## Rnf128 (E3 ubiquitin-protein ligase RNF128) in Mus musculus

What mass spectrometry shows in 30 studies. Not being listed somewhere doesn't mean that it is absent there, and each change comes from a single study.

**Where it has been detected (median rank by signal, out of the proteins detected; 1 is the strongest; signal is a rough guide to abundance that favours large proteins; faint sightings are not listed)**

MIN6 cells | no. 590 of 8300 (1 study)
mast cells | no. 1300 of 6600 (1 study)
Hepa 1-6 cells | no. 1600 of 6100 (2 studies, 1300 to 2000)
hepatoma cells | no. 3000 of 8600 (1 study)
calvaria | no. 2300 of 4600 (1 study)
pancreatic cancer cells | no. 3000 of 7100 (1 study)
jejunum | no. 3700 of 7600 (2 studies, 1800 to 5500)
small intestine epithelium | no. 3200 of 4900 (1 study)
IMG microglial cells | no. 4400 of 7700 (2 studies, 4300 to 4500)
forearm bone | no. 4100 of 6400 (1 study)
intestinal epithelial cells | no. 4400 of 7300 (1 study)
gonadal white adipocytes | no. 4700 of 7600 (1 study)
liver | no. 5300 of 8700 (2 studies, 5100 to 5600)
cultured microglia | no. 4800 of 7000 (1 study)
small intestine | no. 4800 of 6900 (1 study)
C2C12 cells | no. 5000 of 7200 (1 study)
BV-2 cells | no. 5300 of 8100 (1 study)

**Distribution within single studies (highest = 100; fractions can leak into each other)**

fractions of 4T1 cells: motile vesicles 100, small extracellular vesicles 65, 2800 g pellet 64, blebbisomes 41, down to large extracellular vesicles 40

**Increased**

methyl beta-cyclodextrin (24 h) vs vehicle, in membrane fraction of bone marrow cells from INR leukemic mice cultured ex vivo: 2.1-fold (n=3)
wild-type C. rodentium-attached cells (6 dpi) vs uninfected, in EpCAM+ colonic epithelial cells sorted from distal colon of C57BL/6 mice: 2.4-fold (n=3)
CRM12 C. rodentium-attached cells (6 dpi) vs uninfected, in EpCAM+ colonic epithelial cells sorted from distal colon of C57BL/6 mice: 2.2-fold (n=3)
wild-type Citrobacter rodentium infection vs uninfected, in intestinal epithelial cells isolated from the colon of mice: 1.5-fold (n=2)
differentiated enterocyte-like state (Wnt inhibition with IWP-2) vs crypt-like state (Wnt stimulation with CHIR99021), in mini-gut organoids grown from mouse Lgr5+ intestinal stem cells in Matrigel: 1.9-fold (n=3)
differentiated (Wnt inhibition, IWP-2) vs crypt-like (Wnt stimulation, CHIR99021), in mini-gut organoids grown in Matrigel from mouse Lgr5+ intestinal stem cells: 1.8-fold (n=3)
IL-4 vs untreated, in cultured primary mouse mast cells: 3.7-fold (n=4)
IgE and IL-4 vs untreated, in cultured primary mouse mast cells: 5.1-fold (n=4)
IL-4 and IL-33 vs untreated, in cultured primary mouse mast cells: 4.3-fold (n=4)
IgE, IL-4 and IL-33 vs untreated, in cultured primary mouse mast cells: 4.6-fold (n=4)
osmotic stress (sucrose 450 mosm/L, 24 h) vs control medium, both mock transfected, in mouse embryonic fibroblast (MEF) cells: 9.3-fold (n=5)
osmotic stress (sucrose 450 mosm/L, 24 h) vs control medium, both Bpgm knockdown, in mouse embryonic fibroblast (MEF) cells: 15-fold (n=5)

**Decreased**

LPS (10 ng/ml, 24 h) vs untreated, in bone marrow-derived macrophages differentiated in vitro with M-CSF from C57BL/6J mice: 1.6-fold (n=4)
LPS plus dexamethasone vs LPS alone (24 h), in bone marrow-derived macrophages differentiated in vitro with M-CSF from C57BL/6J mice: 1.5-fold (n=4)
Slc6a6 (TauT) knockout vs wild type, in Lin-negative leukemia stem cells sorted from spleens of leukemic mice: 2.1-fold (n=5)
Neisseria OMVs (50 µg/mL, 24 h) vs PBS, in mouse macrophages in culture: 1.6-fold (n=3)
poly(I:C) (10 µg/ml, 24 h) vs untrained, in macrophages differentiated in culture from mouse Hoxb8 progenitors with M-CSF: 1.6-fold (n=4)
Psmb7 knockout vs ROSA control knockout, both stimulated with LPS, in RAW264.7-Dox-Cas9 mouse macrophage cells with Cas9 induced by doxycycline: 1.8-fold (n=3)

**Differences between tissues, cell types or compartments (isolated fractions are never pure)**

MoVes vs small EVs, in extracellular vesicles from mouse 4T1 breast cancer cells: 1.7-fold higher (n=3)
MoVes vs large EVs, in extracellular vesicles from mouse 4T1 breast cancer cells: 2.1-fold higher (n=3)